GLO1 – Lactoylglutathione lyase in Felis catus [M3X4B1]

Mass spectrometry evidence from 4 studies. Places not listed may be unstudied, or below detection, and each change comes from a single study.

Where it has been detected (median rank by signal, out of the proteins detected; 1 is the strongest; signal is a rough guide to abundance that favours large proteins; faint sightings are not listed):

skeletal muscle: no. 76 of 2100 (1 study)
brain: no. 190 of 1300 (1 study)
oocytes: no. 480 of 3200 (1 study)
adipose tissue: no. 180 of 350 (1 study)
connective tissue: no. 460 of 1800 (1 study)
renal cortex: no. 810 of 2600 (1 study)
renal medulla: no. 860 of 2400 (1 study)